# TGGT1_205580 nuclear factor NF4, Toxoplasma gondii

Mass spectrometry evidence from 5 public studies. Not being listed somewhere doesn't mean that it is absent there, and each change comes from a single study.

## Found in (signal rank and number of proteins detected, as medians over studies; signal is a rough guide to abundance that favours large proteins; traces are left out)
tachyzoites: rank 720 of 4400 (3 studies, 560 to 760)
cultured cells: rank 690 of 2600 (1 study)

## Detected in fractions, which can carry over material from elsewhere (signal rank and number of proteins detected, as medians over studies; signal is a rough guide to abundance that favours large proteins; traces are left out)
tachyzoites, cytoskeleton: rank 240 of 980 (1 study)